## CHLRE_06g273450v5 (Uncharacterized protein), Chlamydomonas reinhardtii

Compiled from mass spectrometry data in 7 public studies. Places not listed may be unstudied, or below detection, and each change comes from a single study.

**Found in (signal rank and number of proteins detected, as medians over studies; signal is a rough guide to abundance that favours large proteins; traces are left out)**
- cultured cells | rank 1600 of 5300 (5 studies, 1100 to 5500)

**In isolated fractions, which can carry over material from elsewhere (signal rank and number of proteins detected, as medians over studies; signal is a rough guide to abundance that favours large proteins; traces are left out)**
- cultured cells, nucleus | rank 56 of 460 (1 study)

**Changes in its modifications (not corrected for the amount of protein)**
- S34 phosphorylation (CHLRE_06g273450v5): high light for 24 h vs normal light [Chlamydomonas reinhardtii cells grown photoautotrophically in TP medium (strains CC-124, CC-125 and CC-4375 IFT46::YFP)]: 2× higher (n=12)